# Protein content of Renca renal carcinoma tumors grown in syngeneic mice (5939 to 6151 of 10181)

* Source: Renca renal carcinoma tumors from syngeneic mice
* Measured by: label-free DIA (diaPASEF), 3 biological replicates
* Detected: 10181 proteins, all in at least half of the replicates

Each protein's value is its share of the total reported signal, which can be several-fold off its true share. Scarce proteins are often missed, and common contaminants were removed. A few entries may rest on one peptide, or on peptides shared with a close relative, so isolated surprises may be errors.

rank	gene	name	share (ppm)	found_in
5939	Rad51c	DNA repair protein RAD51 homolog 3	9.5	3/3
5940	Patz1	POZ (BTB) and AT hook-containing zinc finger 1	9.5	3/3
5941	Med25	Mediator of RNA polymerase II transcription subunit 25	9.5	3/3
5942	Nsun4	5-cytosine rRNA methyltransferase NSUN4	9.4	3/3
5943	Ddx11	ATP-dependent DNA helicase DDX11	9.4	3/3
5944	Galt	Galactose-1-phosphate uridylyltransferase	9.4	3/3
5945	Gtf2h2	General transcription factor IIH subunit 2	9.4	3/3
5946	Adam15	Disintegrin and metalloproteinase domain-containing protein 15	9.4	3/3
5947	Esrp2	Epithelial splicing regulatory protein 2	9.4	3/3
5948	Zfand6	AN1-type zinc finger protein 6	9.4	3/3
5949	Nol12	Nucleolar protein 12	9.4	3/3
5950	Arl15	ADP-ribosylation factor-like protein 15	9.4	3/3
5951	Padi1	Protein-arginine deiminase type-1	9.4	3/3
5952	Hbb-bh1	Hemoglobin subunit beta-H1	9.4	3/3
5953	P01648	Ig kappa chain V-V region HP 91A3	9.4	3/3
5954	Celf2	CUGBP Elav-like family member 2	9.4	3/3
5955	Stard7	StAR-related lipid transfer protein 7, mitochondrial	9.4	3/3
5956	Nop53	Ribosome biogenesis protein NOP53	9.4	3/3
5957	Ablim3	Actin-binding LIM protein 3	9.4	3/3
5958	Relb	Transcription factor RelB	9.4	3/3
5959	Med22	Mediator of RNA polymerase II transcription subunit 22	9.4	3/3
5960	Yipf6	Protein YIPF6	9.4	3/3
5961	Wdr47	WD repeat-containing protein 47	9.4	3/3
5962	Atxn1	Ataxin-1	9.3	3/3
5963	Spp1	Osteopontin	9.3	3/3
5964	Utp11	Probable U3 small nucleolar RNA-associated protein 11	9.3	3/3
5965	Zer1	Protein zer-1 homolog	9.3	3/3
5966	Mthfsd	Methenyltetrahydrofolate synthase domain-containing protein	9.3	3/3
5967	Drosha	Ribonuclease 3	9.3	3/3
5968	B3gnt3	N-acetyllactosaminide beta-1,3-N-acetylglucosaminyltransferase 3	9.3	3/3
5969	Fes	Tyrosine-protein kinase Fes/Fps	9.3	3/3
5970	Abcb1b	ATP-dependent translocase ABCB1	9.3	3/3
5971	Sra1	Steroid receptor RNA activator 1	9.3	3/3
5972	P18527	Ig heavy chain V region 914	9.3	3/3
5973	Usp33	Ubiquitin carboxyl-terminal hydrolase 33	9.3	3/3
5974	Dtd2	D-aminoacyl-tRNA deacylase 2	9.2	3/3
5975	Ankrd39	Ankyrin repeat domain-containing protein 39	9.2	3/3
5976	Bsdc1	BSD domain-containing protein 1	9.2	3/3
5977	Chml	Rab proteins geranylgeranyltransferase component A 2	9.2	3/3
5978	Il1rl1	Interleukin-1 receptor-like 1	9.2	3/3
5979	Trp53i11	Tumor protein p53-inducible protein 11	9.2	3/3
5980	H60b	Histocompatibility antigen 60b	9.2	3/3
5981	Mbtps2	Membrane-bound transcription factor site-2 protease	9.2	3/3
5982	P01801	Ig heavy chain V-III region J606	9.2	3/3
5983	Slc36a1	Proton-coupled amino acid transporter 1	9.2	3/3
5984	P01674	Ig kappa chain V-III region PC 2154	9.2	3/3
5985	Cks2	Cyclin-dependent kinases regulatory subunit 2	9.2	3/3
5986	Dhx32	Putative pre-mRNA-splicing factor ATP-dependent RNA helicase DHX32	9.2	3/3
5987	Tmem101	Transmembrane protein 101	9.2	3/3
5988	Themis2	Protein THEMIS2	9.2	3/3
5989	Tdrd6	Tudor domain-containing protein 6	9.2	3/3
5990	Ly86	Lymphocyte antigen 86	9.2	3/3
5991	Kxd1	KxDL motif-containing protein 1	9.2	3/3
5992	Dsn1	Kinetochore-associated protein DSN1 homolog	9.2	3/3
5993	Ccpg1	Cell cycle progression protein 1	9.2	3/3
5994	Usp2	Ubiquitin carboxyl-terminal hydrolase 2	9.2	3/3
5995	Cd300a	CMRF35-like molecule 8	9.2	3/3
5996	Txnip	Thioredoxin-interacting protein	9.2	3/3
5997	Itfg2	KICSTOR complex protein ITFG2	9.2	3/3
5998	Ung	Uracil-DNA glycosylase	9.2	3/3
5999	Smim7	Small integral membrane protein 7	9.2	3/3
6000	Wwc2	Protein WWC2	9.2	3/3
6001	Edem2	ER degradation-enhancing alpha-mannosidase-like protein 2	9.2	3/3
6002	Mul1	Mitochondrial ubiquitin ligase activator of NFKB 1	9.2	3/3
6003	Meaf6	Chromatin modification-related protein MEAF6	9.2	3/3
6004	Ddit4	DNA damage-inducible transcript 4 protein	9.2	3/3
6005	Wdr37	WD repeat-containing protein 37	9.2	3/3
6006	Clec2d	C-type lectin domain family 2 member D	9.2	3/3
6007	Stxbp6	Syntaxin-binding protein 6	9.2	3/3
6008	Dgka	Diacylglycerol kinase alpha	9.2	3/3
6009	Ncor1	Nuclear receptor corepressor 1	9.2	3/3
6010	Mmp25	Matrix metalloproteinase-25	9.2	3/3
6011	Cuedc2	CUE domain-containing protein 2	9.1	3/3
6012	Rin1	Ras and Rab interactor 1	9.1	3/3
6013	Zbed6	Zinc finger BED domain-containing protein 6	9.1	3/3
6014	Crot	Peroxisomal carnitine O-octanoyltransferase	9.1	3/3
6015	Aamdc	Mth938 domain-containing protein	9.1	3/3
6016	Sh3bp2	SH3 domain-binding protein 2	9.1	3/3
6017	Slc25a30	Kidney mitochondrial carrier protein 1	9.1	3/3
6018	Smarcd3	SWI/SNF-related matrix-associated actin-dependent regulator of chromatin subfamily D member 3	9.1	3/3
6019	Tgfbrap1	Transforming growth factor-beta receptor-associated protein 1	9.1	3/3
6020	Rab2b	Ras-related protein Rab-2B	9.1	3/3
6021	Rdh12	Retinol dehydrogenase 12	9.1	3/3
6022	Coq5	2-methoxy-6-polyprenyl-1,4-benzoquinol methylase, mitochondrial	9.1	3/3
6023	Numb	Protein numb homolog	9.1	3/3
6024	Dennd2b	DENN domain-containing protein 2B	9.1	3/3
6025	Abhd4	(Lyso)-N-acylphosphatidylethanolamine lipase	9.1	3/3
6026	Otub2	Ubiquitin thioesterase OTUB2	9.1	3/3
6027	Mettl14	N(6)-adenosine-methyltransferase non-catalytic subunit METTL14	9.1	3/3
6028	Ccnl1	Cyclin-L1	9.1	3/3
6029	Ndfip1	NEDD4 family-interacting protein 1	9.1	3/3
6030	Stx11	Syntaxin-11	9.1	3/3
6031	Mapk7	Mitogen-activated protein kinase 7	9.1	3/3
6032	Dlg3	Disks large homolog 3	9.1	3/3
6033	Mnat1	CDK-activating kinase assembly factor MAT1	9.1	3/3
6034	Ces2e	Pyrethroid hydrolase Ces2e	9.1	3/3
6035	Dennd2a	DENN domain-containing protein 2A	9	3/3
6036	Vldlr	Very low-density lipoprotein receptor	9	3/3
6037	Jmy	Junction-mediating and -regulatory protein	9	3/3
6038	Mfsd12	Major facilitator superfamily domain-containing protein 12	9	3/3
6039	Hnmt	Histamine N-methyltransferase	9	3/3
6040	Ecd	Protein ecdysoneless homolog	9	3/3
6041	Cytip	Cytohesin-interacting protein	9	3/3
6042	Tmem186	Transmembrane protein 186	9	3/3
6043	Inmt	Indolethylamine N-methyltransferase	9	3/3
6044	Tma16	Translation machinery-associated protein 16	9	3/3
6045	Mfsd8	Major facilitator superfamily domain-containing protein 8	9	3/3
6046	Med15	Mediator of RNA polymerase II transcription subunit 15	9	3/3
6047	Sgms1	Phosphatidylcholine:ceramide cholinephosphotransferase 1	9	3/3
6048	Entpd3	Ectonucleoside triphosphate diphosphohydrolase 3	9	3/3
6049	Klf13	Krueppel-like factor 13	9	3/3
6050	Map1lc3a	Microtubule-associated protein 1 light chain 3 alpha	9	3/3
6051	Phc3	Polyhomeotic-like protein 3	9	3/3
6052	Rbm15b	Putative RNA-binding protein 15B	9	3/3
6053	Trip4	Activating signal cointegrator 1	9	3/3
6054	Gls2	Glutaminase liver isoform, mitochondrial	9	3/3
6055	Slc7a7	Y+L amino acid transporter 1	9	3/3
6056	Tdrd7	Tudor domain-containing protein 7	9	3/3
6057	Usp34	Ubiquitin carboxyl-terminal hydrolase 34	9	3/3
6058	Tmem201	Transmembrane protein 201	9	3/3
6059	Xylb	Xylulose kinase	9	3/3
6060	Epm2aip1	EPM2A-interacting protein 1	8.9	3/3
6061	Lrrc7	Leucine-rich repeat-containing protein 7	8.9	3/3
6062	Adhfe1	Hydroxyacid-oxoacid transhydrogenase, mitochondrial	8.9	3/3
6063	Xrcc4	DNA repair protein XRCC4	8.9	3/3
6064	Cnst	Consortin	8.9	3/3
6065	Tlr7	Toll-like receptor 7	8.9	3/3
6066	Anapc2	Anaphase-promoting complex subunit 2	8.9	3/3
6067	Chrdl2	Chordin-like protein 2	8.9	3/3
6068	Adck1	AarF domain-containing protein kinase 1	8.9	3/3
6069	Cd72	B-cell differentiation antigen CD72	8.9	3/3
6070	Mgme1	Mitochondrial genome maintenance exonuclease 1	8.9	3/3
6071	Khdc4	KH homology domain-containing protein 4	8.9	3/3
6072	Tm4sf1	Transmembrane 4 L6 family member 1	8.9	3/3
6073	Ephb4	Ephrin type-B receptor 4	8.9	3/3
6074	Rgl1	Ral guanine nucleotide dissociation stimulator-like 1	8.9	3/3
6075	Anapc16	Anaphase-promoting complex subunit 16	8.9	3/3
6076	Pex6	Peroxisomal ATPase PEX6	8.9	3/3
6077	Znf511	Zinc finger protein 511	8.9	3/3
6078	Ly6g	Lymphocyte antigen 6G	8.9	3/3
6079	Cyth2	Cytohesin-2	8.9	3/3
6080	Fbxo28	F-box only protein 28	8.9	3/3
6081	Pigw	Glucosaminyl-phosphatidylinositol-acyltransferase PIGW	8.9	3/3
6082	Slc25a36	Solute carrier family 25 member 36	8.8	3/3
6083	Retsat	All-trans-retinol 13,14-reductase	8.8	3/3
6084	Fn3krp	Ketosamine-3-kinase	8.8	3/3
6085	Ap3s2	AP-3 complex subunit sigma-2	8.8	3/3
6086	Fxn	Frataxin, mitochondrial	8.8	3/3
6087	Taf6	Transcription initiation factor TFIID subunit 6	8.8	3/3
6088	Mbl1	Mannose-binding protein A	8.8	3/3
6089	Ten1	CST complex subunit TEN1	8.8	3/3
6090	Alg14	UDP-N-acetylglucosamine transferase subunit ALG14	8.8	3/3
6091	Sorbs3	Vinexin	8.8	3/3
6092	Spc24	Kinetochore protein Spc24	8.8	3/3
6093	Celsr3	Cadherin EGF LAG seven-pass G-type receptor 3	8.8	3/3
6094	Hmga1	High mobility group protein HMG-I/HMG-Y	8.8	3/3
6095	Rnf185	E3 ubiquitin-protein ligase RNF185	8.8	3/3
6096	Kri1	Protein KRI1 homolog	8.8	3/3
6097	Yju2	Splicing factor YJU2	8.8	3/3
6098	Slc9a1	Sodium/hydrogen exchanger 1	8.8	3/3
6099	Yipf1	Protein YIPF1	8.8	3/3
6100	Riok1	Serine/threonine-protein kinase RIO1	8.8	3/3
6101	Epn3	Epsin-3	8.8	3/3
6102	Diaph2	Protein diaphanous homolog 2	8.8	3/3
6103	Gp1ba	Platelet glycoprotein Ib alpha chain	8.8	3/3
6104	Snupn	Snurportin-1	8.7	3/3
6105	Rnpc3	RNA-binding region-containing protein 3	8.7	3/3
6106	Vsnl1/Hpcal4	Visinin-like protein 1	8.7	2/3
6107	Orai2	Protein orai-2	8.7	3/3
6108	Rpe	Ribulose-phosphate 3-epimerase	8.7	3/3
6109	Chd1l	Chromodomain-helicase-DNA-binding protein 1-like	8.7	3/3
6110	Ift140	Intraflagellar transport protein 140 homolog	8.7	3/3
6111	Aplf	Aprataxin and PNK-like factor	8.7	3/3
6112	Rogdi	Protein rogdi homolog	8.7	3/3
6113	Cbll1	E3 ubiquitin-protein ligase Hakai	8.7	3/3
6114	Atp5mc2	ATP synthase F(0) complex subunit C2, mitochondrial	8.7	3/3
6115	Tbpl1	TATA box-binding protein-like 1	8.7	3/3
6116	Tulp3	Tubby-related protein 3	8.7	3/3
6117	Sfswap	Splicing factor, suppressor of white-apricot homolog	8.7	3/3
6118	Mettl3	N(6)-adenosine-methyltransferase catalytic subunit METTL3	8.7	3/3
6119	Men1	Menin	8.7	3/3
6120	Mad2l1bp	MAD2L1-binding protein	8.7	3/3
6121	Psmg3	Proteasome assembly chaperone 3	8.7	3/3
6122	Arhgef5	Rho guanine nucleotide exchange factor 5	8.7	3/3
6123	Jmjd8	JmjC domain-containing protein 8	8.7	3/3
6124	Vti1a	Vesicle transport through interaction with t-SNAREs homolog 1A	8.7	3/3
6125	Gtpbp3	5-taurinomethyluridine-[tRNA] synthase subunit GTPB3, mitochondrial	8.7	3/3
6126	Clock	Circadian locomoter output cycles protein kaput	8.7	3/3
6127	Aar2	Protein AAR2 homolog	8.7	3/3
6128	Kif15	Kinesin-like protein KIF15	8.7	3/3
6129	Snx11	Sorting nexin-11	8.7	3/3
6130	Gtf2ird2	General transcription factor II-I repeat domain-containing protein 2	8.7	3/3
6131	Ckm	Creatine kinase M-type	8.7	3/3
6132	Cdca8	Borealin	8.7	3/3
6133	Tle4	Transducin-like enhancer protein 4	8.7	3/3
6134	Gas7	Growth arrest-specific protein 7	8.7	3/3
6135	Ppm1h	Protein phosphatase 1H	8.7	3/3
6136	Smdt1	Essential MCU regulator, mitochondrial	8.6	3/3
6137	Ttc21b	Tetratricopeptide repeat protein 21B	8.6	3/3
6138	Ift56	Intraflagellar transport protein 56	8.6	3/3
6139	Prune2	Protein prune homolog 2	8.6	3/3
6140	Pgghg	Protein-glucosylgalactosylhydroxylysine glucosidase	8.6	3/3
6141	Foxp1	Forkhead box protein P1	8.6	3/3
6142	Vps72	Vacuolar protein sorting-associated protein 72 homolog	8.6	3/3
6143	Esco2	N-acetyltransferase ESCO2	8.6	3/3
6144	Abca2	ATP-binding cassette sub-family A member 2	8.6	3/3
6145	P01804	Ig heavy chain V-III region HPC76	8.6	3/3
6146	Ggt1	Glutathione hydrolase 1 proenzyme	8.6	3/3
6147	Glt8d1	Glycosyltransferase 8 domain-containing protein 1	8.6	3/3
6148	Ppp1r37	Protein phosphatase 1 regulatory subunit 37	8.6	3/3
6149	Slc20a1	Sodium-dependent phosphate transporter 1	8.6	3/3
6150	Vangl1	Vang-like protein 1	8.6	3/3
6151	Mcur1	Mitochondrial calcium uniporter regulator 1	8.6	3/3